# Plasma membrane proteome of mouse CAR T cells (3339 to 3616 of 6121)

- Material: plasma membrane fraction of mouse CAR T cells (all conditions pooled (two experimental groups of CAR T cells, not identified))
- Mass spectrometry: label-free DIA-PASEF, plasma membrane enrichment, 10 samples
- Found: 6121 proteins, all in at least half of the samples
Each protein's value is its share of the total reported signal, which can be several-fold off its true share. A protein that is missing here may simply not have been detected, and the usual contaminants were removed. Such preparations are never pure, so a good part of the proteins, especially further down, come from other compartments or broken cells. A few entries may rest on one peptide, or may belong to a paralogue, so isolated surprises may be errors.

- Tnfrsf1a (Tumor necrosis factor receptor superfamily member 1A): 22 ppm
- Irf2bpl (Probable E3 ubiquitin-protein ligase IRF2BPL): 22 ppm
- Ehd4 (EH domain-containing protein 4): 22 ppm
- Camk2g (Calcium/calmodulin-dependent protein kinase type II subunit gamma): 22 ppm
- Exosc3 (Exosome complex component RRP40): 22 ppm
- Coq5 (2-methoxy-6-polyprenyl-1,4-benzoquinol methylase, mitochondrial): 22 ppm
- Srrm1 (Serine/arginine repetitive matrix protein 1): 22 ppm
- F2rl2 (Proteinase-activated receptor 3): 22 ppm
- Mettl13 (eEF1A lysine and N-terminal methyltransferase): 22 ppm
- Cish (Cytokine-inducible SH2-containing protein): 22 ppm
- Bag1 (BAG family molecular chaperone regulator 1): 22 ppm
- Mrpl22 (Large ribosomal subunit protein uL22m): 22 ppm
- Acp3 (Prostatic acid phosphatase): 22 ppm
- Slc39a11 (Zinc transporter ZIP11): 22 ppm
- Ano8 (Anoctamin-8): 22 ppm
- Txndc9 (Thioredoxin domain-containing protein 9): 22 ppm
- Nol11 (Nucleolar protein 11): 22 ppm
- Lpp (Lipoma-preferred partner homolog): 22 ppm
- Pdap1 (28 kDa heat- and acid-stable phosphoprotein): 22 ppm
- Cdk9 (Cyclin-dependent kinase 9): 22 ppm
- Map6 (Microtubule-associated protein 6): 22 ppm
- Ddx47 (Probable ATP-dependent RNA helicase DDX47): 22 ppm
- Kif2c (Kinesin-like protein KIF2C): 22 ppm
- Gss (Glutathione synthetase): 22 ppm
- Naf1 (H/ACA ribonucleoprotein complex non-core subunit NAF1): 22 ppm, found in 9 of 10
- Ngly1 (Peptide-N(4)-(N-acetyl-beta-glucosaminyl)asparagine amidase): 22 ppm
- Dhrs7b (Dehydrogenase/reductase SDR family member 7B): 22 ppm
- Fam185a (Protein FAM185A): 22 ppm
- Dmac2l (ATP synthase subunit s, mitochondrial): 22 ppm, found in 9 of 10
- Scpep1 (Retinoid-inducible serine carboxypeptidase): 22 ppm
- Mettl16 (RNA N(6)-adenosine-methyltransferase METTL16): 22 ppm
- Map7d1 (MAP7 domain-containing protein 1): 22 ppm
- Commd2 (COMM domain-containing protein 2): 22 ppm
- Atp2c1 (Calcium-transporting ATPase type 2C member 1): 22 ppm
- P06320 (T-cell receptor beta chain V region CTL-F3): 22 ppm, found in 5 of 10
- Gem (GTP-binding protein GEM): 22 ppm
- Lsm7 (U6 snRNA-associated Sm-like protein LSm7): 22 ppm, found in 9 of 10
- Ndufb7 (NADH dehydrogenase [ubiquinone] 1 beta subcomplex subunit 7): 22 ppm
- Cfl2 (Cofilin-2): 22 ppm
- Phf24 (PHD finger protein 24): 22 ppm
- Atg2b (Autophagy-related protein 2 homolog B): 22 ppm
- Bckdk (Branched-chain alpha-ketoacid dehydrogenase kinase): 22 ppm
- Sft2d2 (Vesicle transport protein SFT2B): 22 ppm
- Esf1 (ESF1 homolog): 22 ppm
- Parl (Presenilin-associated rhomboid-like protein, mitochondrial): 22 ppm, found in 8 of 10
- Dip2b (Disco-interacting protein 2 homolog B): 22 ppm
- Nploc4 (Nuclear protein localization protein 4 homolog): 21 ppm
- Cast (Calpastatin): 21 ppm
- Cog3 (Conserved oligomeric Golgi complex subunit 3): 21 ppm
- Eral1 (GTPase Era, mitochondrial): 21 ppm
- Luc7l (Putative RNA-binding protein Luc7-like 1): 21 ppm
- Gpt2 (Alanine aminotransferase 2): 21 ppm
- S100a14 (Protein S100-A14): 21 ppm
- Lzic (Protein LZIC): 21 ppm
- Ggh (Gamma-glutamyl hydrolase): 21 ppm
- Mrps18c (Small ribosomal subunit protein bS18m): 21 ppm, found in 9 of 10
- Ppil2 (RING-type E3 ubiquitin-protein ligase PPIL2): 21 ppm
- Tsr1 (Pre-rRNA-processing protein TSR1 homolog): 21 ppm
- Slc25a10 (Mitochondrial dicarboxylate carrier): 21 ppm
- Rbl1 (Retinoblastoma-like protein 1): 21 ppm
- Pnp (Purine nucleoside phosphorylase): 21 ppm
- Ilf2 (Interleukin enhancer-binding factor 2): 21 ppm
- Mta3 (Metastasis-associated protein MTA3): 21 ppm
- Slc12a9 (Solute carrier family 12 member 9): 21 ppm
- Kcnn4 (Intermediate conductance calcium-activated potassium channel protein 4): 21 ppm
- Ncam2 (Neural cell adhesion molecule 2): 21 ppm
- Trmt6 (tRNA (adenine(58)-N(1))-methyltransferase non-catalytic subunit TRM6): 21 ppm
- Kri1 (Protein KRI1 homolog): 21 ppm
- Tmem164 (Transmembrane protein 164): 21 ppm
- B4galt1 (Beta-1,4-galactosyltransferase 1): 21 ppm
- Prmt9 (Protein arginine N-methyltransferase 9): 21 ppm
- ENSEMBL:ENSBTAP00000013050: 21 ppm
- Bola2 (BolA-like protein 2): 21 ppm
- Acsl3 (Fatty acid CoA ligase Acsl3): 21 ppm
- Slc66a3 (Solute carrier family 66 member 3): 21 ppm
- Susd3 (Sushi domain-containing protein 3): 21 ppm
- Vma21 (Vacuolar ATPase assembly integral membrane protein Vma21): 21 ppm
- Cxcr6 (C-X-C chemokine receptor type 6): 21 ppm
- Tmem219 (Insulin-like growth factor-binding protein 3 receptor): 21 ppm
- Sla2 (Src-like-adapter 2): 21 ppm
- Tial1 (Nucleolysin TIAR): 21 ppm
- Frg1 (Protein FRG1): 21 ppm
- Slc44a1 (Choline transporter-like protein 1): 21 ppm
- Rfc1 (Replication factor C subunit 1): 21 ppm
- Chrac1 (Chromatin accessibility complex protein 1): 21 ppm
- Stx11 (Syntaxin-11): 21 ppm
- Ttll12 (Tubulin--tyrosine ligase-like protein 12): 21 ppm
- Noc4l (Nucleolar complex protein 4 homolog): 21 ppm
- Iba57 (Iron-sulfur cluster assembly factor IBA57, mitochondrial): 21 ppm
- Mtif2 (Translation initiation factor IF-2, mitochondrial): 21 ppm
- Abt1 (Activator of basal transcription 1): 21 ppm, found in 6 of 10
- Elp2 (Elongator complex protein 2): 21 ppm
- Pnkd (Probable thioesterase PNKD): 21 ppm
- Lipa (Lysosomal acid lipase/cholesteryl ester hydrolase): 21 ppm
- Or2v1 (Olfactory receptor 2V1): 21 ppm
- Tnfrsf21 (Tumor necrosis factor receptor superfamily member 21): 21 ppm
- Mrpl32 (Large ribosomal subunit protein bL32m): 21 ppm
- Gtf2i (General transcription factor II-I): 21 ppm
- Zc3h11a (Zinc finger CCCH domain-containing protein 11A): 21 ppm
- Stn1 (CST complex subunit STN1): 21 ppm
- Gtf2f2 (General transcription factor IIF subunit 2): 21 ppm
- Cyth1 (Cytohesin-1): 21 ppm
- Aurkb (Aurora kinase B): 21 ppm
- Pla2g15 (Lysosomal phospholipase A and acyltransferase): 21 ppm
- Tcerg1 (Transcription elongation regulator 1): 21 ppm
- Marchf5 (E3 ubiquitin-protein ligase MARCHF5): 21 ppm
- Gpr65 (G-protein coupled receptor 65): 21 ppm
- Esd (S-formylglutathione hydrolase): 21 ppm
- Ints4 (Integrator complex subunit 4): 21 ppm
- Gnpnat1 (Glucosamine 6-phosphate N-acetyltransferase): 21 ppm
- Pip4k2c (Phosphatidylinositol 5-phosphate 4-kinase type-2 gamma): 21 ppm
- Txndc16 (Thioredoxin domain-containing protein 16): 21 ppm, found in 8 of 10
- Aurka (Aurora kinase A): 21 ppm
- Rev1 (DNA repair protein REV1): 21 ppm
- Stag2 (Cohesin subunit SA-2): 21 ppm
- Cdc73 (Parafibromin): 21 ppm
- Cdan1 (Codanin-1): 21 ppm
- Anapc5 (Anaphase-promoting complex subunit 5): 21 ppm
- Ctdsp1 (Carboxy-terminal domain RNA polymerase II polypeptide A small phosphatase 1): 21 ppm
- Ap3d1 (AP-3 complex subunit delta-1): 21 ppm
- Endog (Endonuclease G, mitochondrial): 21 ppm, found in 7 of 10
- Rnf130 (E3 ubiquitin-protein ligase RNF130): 21 ppm
- Spryd7 (SPRY domain-containing protein 7): 21 ppm
- Nab2 (NGFI-A-binding protein 2): 21 ppm
- Shisa2 (Protein shisa-2 homolog): 20 ppm
- Pip4k2a (Phosphatidylinositol 5-phosphate 4-kinase type-2 alpha): 20 ppm
- Pin4 (Peptidyl-prolyl cis-trans isomerase NIMA-interacting 4): 20 ppm
- Smpd1 (Sphingomyelin phosphodiesterase): 20 ppm
- Lrp10 (Low-density lipoprotein receptor-related protein 10): 20 ppm
- Mpc2 (Mitochondrial pyruvate carrier 2): 20 ppm
- Mtrf1l (Peptide chain release factor 1-like, mitochondrial): 20 ppm
- Ubl4a (Ubiquitin-like protein 4A): 20 ppm
- Aatf (Protein AATF): 20 ppm
- Plek (Pleckstrin): 20 ppm
- Ankh (Mineralization regulator ANKH): 20 ppm
- Fgl2 (Fibroleukin): 20 ppm
- Pkmyt1 (Membrane-associated tyrosine- and threonine-specific cdc2-inhibitory kinase): 20 ppm
- Rbm5 (RNA-binding protein 5): 20 ppm
- Nek9 (Serine/threonine-protein kinase Nek9): 20 ppm
- Ptprf (Receptor-type tyrosine-protein phosphatase F): 20 ppm, found in 5 of 10
- Gdpd5 (Glycerophosphodiester phosphodiesterase domain-containing protein 5): 20 ppm
- Ttyh3 (Protein tweety homolog 3): 20 ppm
- Sp110 (Sp110 nuclear body protein): 20 ppm
- Stxbp3 (Syntaxin-binding protein 3): 20 ppm
- Ccz1 (Vacuolar fusion protein CCZ1 homolog): 20 ppm
- Brat1 (Integrator complex assembly factor BRAT1): 20 ppm
- Uqcrq (Cytochrome b-c1 complex subunit 8): 20 ppm, found in 9 of 10
- Ptpn7 (Tyrosine-protein phosphatase non-receptor type 7): 20 ppm
- Crim1 (Cysteine-rich motor neuron 1 protein): 20 ppm
- Nol9 (Polynucleotide 5'-hydroxyl-kinase NOL9): 20 ppm
- Tmed1 (Transmembrane emp24 domain-containing protein 1): 20 ppm
- Tprn (Taperin): 20 ppm
- Ears2 (Nondiscriminating glutamyl-tRNA synthetase EARS2, mitochondrial): 20 ppm
- Btla (B- and T-lymphocyte attenuator): 20 ppm, found in 5 of 10
- Ndufa7 (NADH dehydrogenase [ubiquinone] 1 alpha subcomplex subunit 7): 20 ppm
- Ptp4a2 (Protein tyrosine phosphatase type IVA 2): 20 ppm
- Polr1b (DNA-directed RNA polymerase I subunit RPA2): 20 ppm
- Tbc1d9b (TBC1 domain family member 9B): 20 ppm
- Tmem175 (Endosomal/lysosomal proton channel TMEM175): 20 ppm
- Elovl1 (Very long chain fatty acid elongase 1): 20 ppm
- Eny2 (Transcription and mRNA export factor ENY2): 20 ppm
- Ythdf2 (YTH domain-containing family protein 2): 20 ppm
- Pus1 (Pseudouridylate synthase 1 homolog): 20 ppm
- Pex3 (Peroxisomal biogenesis factor 3): 20 ppm
- Tut1 (Speckle targeted PIP5K1A-regulated poly(A) polymerase): 20 ppm
- Chordc1 (Cysteine and histidine-rich domain-containing protein 1): 20 ppm
- Riok2 (Serine/threonine-protein kinase RIO2): 20 ppm
- Fgfr1op2 (FGFR1 oncogene partner 2 homolog): 20 ppm
- Psmb9 (Proteasome subunit beta type-9): 20 ppm
- Lsm12 (Protein LSM12): 20 ppm
- Ddx41 (Probable ATP-dependent RNA helicase DDX41): 20 ppm
- Zmiz1 (Zinc finger MIZ domain-containing protein 1): 20 ppm
- Timm9 (Mitochondrial import inner membrane translocase subunit Tim9): 20 ppm, found in 9 of 10
- Irf8 (Interferon regulatory factor 8): 20 ppm
- Timm21 (Mitochondrial import inner membrane translocase subunit Tim21): 20 ppm, found in 8 of 10
- Fsip2 (Fibrous sheath-interacting protein 2): 20 ppm
- Bmpr2 (Bone morphogenetic protein receptor type-2): 20 ppm
- Gmip (GEM-interacting protein): 20 ppm
- F11r (Junctional adhesion molecule A): 20 ppm
- Dgke (Diacylglycerol kinase epsilon): 20 ppm, found in 8 of 10
- Tra2a (Transformer-2 protein homolog alpha): 20 ppm
- Gtf2b (Transcription initiation factor IIB): 20 ppm
- Chid1 (Chitinase domain-containing protein 1): 20 ppm
- Xrn1 (5'-3' exoribonuclease 1): 20 ppm
- Prkca (Protein kinase C alpha type): 20 ppm
- Stxbp1 (Syntaxin-binding protein 1): 20 ppm
- Nkg7 (Protein NKG7): 20 ppm, found in 9 of 10
- Ext2 (Exostosin-2): 20 ppm
- Rsu1 (Ras suppressor protein 1): 20 ppm
- Memo1 (Protein MEMO1): 20 ppm
- Nans (N-acetylneuraminate-9-phosphate synthase): 20 ppm
- Ndufa6 (NADH dehydrogenase [ubiquinone] 1 alpha subcomplex subunit 6): 20 ppm
- Grwd1 (Glutamate-rich WD repeat-containing protein 1): 20 ppm
- Paat (ATPase PAAT): 20 ppm
- Psmf1 (Proteasome inhibitor PI31 subunit): 20 ppm
- Ppp5c (Serine/threonine-protein phosphatase 5): 20 ppm
- Lyrm7 (Complex III assembly factor LYRM7): 20 ppm
- ENSEMBL:ENSBTAP00000037665: 20 ppm
- Smg1 (Serine/threonine-protein kinase SMG1): 20 ppm
- Agpat1 (1-acyl-sn-glycerol-3-phosphate acyltransferase alpha): 20 ppm
- Vopp1 (WW domain binding protein VOPP1): 20 ppm
- Irf3 (Interferon regulatory factor 3): 20 ppm
- Gps1 (COP9 signalosome complex subunit 1): 20 ppm
- Adam22 (Disintegrin and metalloproteinase domain-containing protein 22): 20 ppm, found in 8 of 10
- Mctp2 (Multiple C2 and transmembrane domain-containing protein 2): 20 ppm
- Sys1 (Protein SYS1 homolog): 20 ppm
- Cacna2d1 (Voltage-dependent calcium channel subunit alpha-2/delta-1): 20 ppm
- Slc11a2 (Natural resistance-associated macrophage protein 2): 20 ppm
- Smarce1 (SWI/SNF-related matrix-associated actin-dependent regulator of chromatin subfamily E member 1): 20 ppm
- Gstz1 (Maleylacetoacetate isomerase): 20 ppm
- Pepd (Xaa-Pro dipeptidase): 20 ppm
- Ube2e1/Ube2e3/Ube2e2 (Ubiquitin-conjugating enzyme E2 E1): 20 ppm
- Cyb561a3 (Lysosomal membrane ascorbate-dependent ferrireductase CYB561A3): 20 ppm
- Cand2 (Cullin-associated NEDD8-dissociated protein 2): 20 ppm
- Paf1 (RNA polymerase II-associated factor 1 homolog): 20 ppm
- Crlf3 (Cytokine receptor-like factor 3): 20 ppm
- Smndc1 (Survival of motor neuron-related-splicing factor 30): 20 ppm
- Gpr141 (Probable G-protein coupled receptor 141): 19 ppm
- Chchd1 (Small ribosomal subunit protein mS37): 19 ppm
- Pip5k1a (Phosphatidylinositol 4-phosphate 5-kinase type-1 alpha): 19 ppm
- Nfatc1 (Nuclear factor of activated T-cells, cytoplasmic 1): 19 ppm
- Prim1 (DNA primase small subunit): 19 ppm
- Ccdc88c (Protein Daple): 19 ppm
- Cul4a (Cullin-4A): 19 ppm
- Nlgn2 (Neuroligin-2): 19 ppm
- Akt2 (RAC-beta serine/threonine-protein kinase): 19 ppm
- Timm10 (Mitochondrial import inner membrane translocase subunit Tim10): 19 ppm
- Cdk7 (Cyclin-dependent kinase 7): 19 ppm
- Aldh5a1 (Succinate-semialdehyde dehydrogenase, mitochondrial): 19 ppm
- Psmg2 (Proteasome assembly chaperone 2): 19 ppm
- Lmbrd1 (Lysosomal cobalamin transport escort protein LMBD1): 19 ppm
- Sun3 (SUN domain-containing protein 3): 19 ppm, found in 9 of 10
- Polrmt (DNA-directed RNA polymerase, mitochondrial): 19 ppm
- Nck1 (SH2/SH3 adapter protein Nck1): 19 ppm
- Kpna6 (Importin subunit alpha-7): 19 ppm
- Lcat (Phosphatidylcholine-sterol acyltransferase): 19 ppm
- Bcat1 (Branched-chain-amino-acid aminotransferase, cytosolic): 19 ppm
- Nif3l1 (NIF3-like protein 1): 19 ppm
- Adar (Double-stranded RNA-specific adenosine deaminase): 19 ppm
- Clip1 (CAP-Gly domain-containing linker protein 1): 19 ppm
- Eif2a (Eukaryotic translation initiation factor 2A): 19 ppm
- Rps19bp1 (Active regulator of SIRT1): 19 ppm, found in 9 of 10
- Ric1 (Guanine nucleotide exchange factor subunit RIC1): 19 ppm
- Tmem230 (Transmembrane protein 230): 19 ppm, found in 9 of 10
- Prkd3 (Serine/threonine-protein kinase D3): 19 ppm, found in 9 of 10
- Prpf4 (U4/U6 small nuclear ribonucleoprotein Prp4): 19 ppm
- Abcd3 (ATP-binding cassette sub-family D member 3): 19 ppm
- Kdelr2 (ER lumen protein-retaining receptor 2): 19 ppm
- Parp3 (Protein mono-ADP-ribosyltransferase PARP3): 19 ppm
- Slc7a11 (Cystine/glutamate transporter): 19 ppm, found in 7 of 10
- Slc25a40 (Mitochondrial glutathione transporter SLC25A40): 19 ppm
- Ciao2a (Cytosolic iron-sulfur assembly component 2A): 19 ppm
- Nnt (NAD(P) transhydrogenase, mitochondrial): 19 ppm, found in 5 of 10
- Sun2 (SUN domain-containing protein 2): 19 ppm
- Ppp2r2d (Serine/threonine-protein phosphatase 2A 55 kDa regulatory subunit B delta isoform): 19 ppm
- Fzd5 (Frizzled-5): 19 ppm
- Cd300lf (CMRF35-like molecule 1): 19 ppm
- Smn1 (Survival motor neuron protein): 19 ppm
- Pof1b (Protein POF1B): 19 ppm
- Dbi (Acyl-CoA-binding protein): 19 ppm
- Cbr1 (Carbonyl reductase [NADPH] 1): 19 ppm
- Scamp1 (Secretory carrier-associated membrane protein 1): 19 ppm
- Nufip2 (FMR1-interacting protein NUFIP2): 19 ppm
- Gatc (Glutamyl-tRNA(Gln) amidotransferase subunit C, mitochondrial): 19 ppm
- Dtx3l (E3 ubiquitin-protein ligase DTX3L): 19 ppm
- Exoc8 (Exocyst complex component 8): 19 ppm
- Gabarapl1 (Gamma-aminobutyric acid receptor-associated protein-like 1): 19 ppm
- Utp18 (U3 small nucleolar RNA-associated protein 18 homolog): 19 ppm
- St3gal4 (CMP-N-acetylneuraminate-beta-galactosamide-alpha-2,3-sialyltransferase 4): 19 ppm
- Rabgap1 (Rab GTPase-activating protein 1): 19 ppm
- Cdc20 (Cell division cycle protein 20 homolog): 19 ppm
- Rapgef2 (Rap guanine nucleotide exchange factor 2): 19 ppm
- Fam114a2 (Protein FAM114A2): 19 ppm
- Eif3i (Eukaryotic translation initiation factor 3 subunit I): 19 ppm
- Lyrm4 (LYR motif-containing protein 4): 19 ppm
- Ctdp1 (RNA polymerase II subunit A C-terminal domain phosphatase): 19 ppm
- Grk6 (G protein-coupled receptor kinase 6): 19 ppm
- Saysd1 (SAYSvFN domain-containing protein 1): 19 ppm